== Flotillin (FLOT1), Felis catus ==

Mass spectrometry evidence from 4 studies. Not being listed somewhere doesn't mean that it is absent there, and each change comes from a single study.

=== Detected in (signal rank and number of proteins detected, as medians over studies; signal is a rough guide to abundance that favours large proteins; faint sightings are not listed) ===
  brain — rank 280 of 1300 (1 study)
  oocytes — rank 580 of 3200 (1 study)
  skeletal muscle — rank 470 of 2100 (1 study)
  renal medulla — rank 1100 of 2400 (1 study)
  connective tissue — rank 1100 of 1800 (1 study)
  renal cortex — rank 1300 of 2600 (1 study)